== Francisella tularensis fusA (Elongation factor G) ==

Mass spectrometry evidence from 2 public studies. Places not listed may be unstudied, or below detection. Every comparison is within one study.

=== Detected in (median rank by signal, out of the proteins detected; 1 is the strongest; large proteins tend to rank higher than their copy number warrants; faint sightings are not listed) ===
• cultured cells	rank 4 of 1300 (1 study)

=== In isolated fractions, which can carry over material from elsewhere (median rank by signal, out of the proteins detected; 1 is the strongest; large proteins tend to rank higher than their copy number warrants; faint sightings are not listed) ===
• cultured cells, membranes	rank 63 of 1100 (1 study)

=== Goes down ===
• lpxD1 null mutant vs wild type, both at 18 °C [membrane-enriched fraction of Francisella tularensis subsp. novicida U112 cultures]: 1.9-fold (n=3)
• lpxD1 null mutant vs wild type, both at 21 °C [membrane-enriched fraction of Francisella tularensis subsp. novicida U112 cultures]: 2.1-fold (n=3)
• lpxD1 null mutant vs wild type, both at 25 °C [membrane-enriched fraction of Francisella tularensis subsp. novicida U112 cultures]: 3.3-fold (n=3)